Chlorocebus sabaeus RAB8B, member RAS oncogene family (RAB8B)

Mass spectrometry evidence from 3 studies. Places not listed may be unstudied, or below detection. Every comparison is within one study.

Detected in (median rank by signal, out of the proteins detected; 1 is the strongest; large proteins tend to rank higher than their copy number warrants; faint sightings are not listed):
• COS-7 cells	rank 2100 of 7900 (1 study)
• Vero E6 cells (Chlorocebus sabaeus with Severe acute respiratory syndrome coronavirus 2)	rank 3100 of 5200 (2 studies, 2800 to 3300)
• Vero E6 cells	rank 3500 of 6100 (1 study)